**TG 16:0_34:3**

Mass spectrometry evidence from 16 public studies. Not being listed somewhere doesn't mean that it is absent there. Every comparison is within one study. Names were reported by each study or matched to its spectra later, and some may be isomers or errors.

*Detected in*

  blood plasma (Homo sapiens) — 3 studies
  liver (Mus musculus) — 2 studies
  blood serum (Bos taurus) — 1 study
  blood serum (Homo sapiens) — 1 study
  umbilical cord blood plasma (Homo sapiens) — 1 study
  MCF-7 cells (Homo sapiens) — 1 study
  T-47D cells (Homo sapiens) — 1 study
  feces (Homo sapiens) — 1 study
  A549 cells (Homo sapiens) — 1 study
  bone marrow-derived macrophages (Mus musculus) — 1 study
  liver tumor (Mus musculus) — 1 study
  blood plasma (Mus musculus) — 1 study
  white adipose tissue (Myotis lucifugus) — 1 study
  liver (Rattus norvegicus) — 1 study

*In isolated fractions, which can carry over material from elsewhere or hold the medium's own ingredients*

  SH-SY5Y cells, endolysosomes (Homo sapiens) — 1 study

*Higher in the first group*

  plasma of mice bearing WM3000 human melanoma xenografts | long-chain triglyceride ketogenic diet vs control diet | 1.7x (n=12)
  bone marrow-derived macrophages from male C57BL/6J mice | acetylated LDL preload vs untreated | 35x (n=4)
  bone marrow-derived macrophages from male C57BL/6J mice | TLR2 ligand (48 h) vs untreated | 2x (n=4)
  bone marrow-derived macrophages from male C57BL/6J mice | TLR3 ligand (48 h) vs untreated | 17x (n=4)
  bone marrow-derived macrophages from male C57BL/6J mice | TLR4 ligand (48 h) vs untreated | 45x (n=4); this study has 7 more such comparisons
  bone marrow-derived macrophages differentiated in culture from C57BL/6J mice | TLR2 ligand (24 h) vs untreated | 1.9x (n=4)
  bone marrow-derived macrophages differentiated in culture from C57BL/6J mice | TLR3 ligand (24 h) vs untreated | 2.1x (n=4)
  bone marrow-derived macrophages differentiated in culture from C57BL/6J mice | TLR4 ligand (24 h) vs untreated | 1.6x (n=4)
  bone marrow-derived macrophages differentiated in culture from C57BL/6J mice | TLR7 ligand (24 h) vs untreated | 2x (n=4); this study has 6 more such comparisons
  bone marrow-derived macrophages from C57BL/6J mice | TLR2 ligand (48 h) vs untreated | 3x (n=4)
  bone marrow-derived macrophages from C57BL/6J mice | TLR3 ligand (48 h) vs untreated | 22x (n=4)
  bone marrow-derived macrophages from C57BL/6J mice | TLR4 ligand (48 h) vs untreated | 16x (n=4)
  bone marrow-derived macrophages from C57BL/6J mice | TLR7 ligand (48 h) vs untreated | 12x (n=4)
  bone marrow-derived macrophages from C57BL/6J mice | TLR9 ligand (48 h) vs untreated | 4.4x (n=4)
  bone marrow-derived macrophages from C57BL/6J mice, IFNAR knockout | interferon-gamma vs untreated, in IFNAR knockout cells | 2.4x (n=4)
  bone marrow-derived macrophages from C57BL/6J mice, IFNAR knockout | TLR4 ligand vs untreated, in IFNAR knockout cells | 2x (n=4)
  bone marrow-derived macrophages from C57BL/6J mice, IFNAR knockout | TLR4 ligand plus interferon-gamma vs untreated, in IFNAR knockout cells | 47x (n=4)
  liver of adult male C57BL/6N mice | high fat diet vs control diet, both PBS injected | 4x (n=4)
  human MCF-7 breast cancer cells | giredestrant (7 days) vs DMSO | 1.7x (n=4)
  human MCF-7 breast cancer cells | giredestrant (1 nM, 7 days) vs DMSO | 2.4x (n=4)
  human MCF-7 breast cancer cells | palbociclib (200 nM, 7 days) vs DMSO | 1.7x (n=4)
  human MCF-7 breast cancer cells | giredestrant plus palbociclib (7 days) vs DMSO | 4.4x (n=4)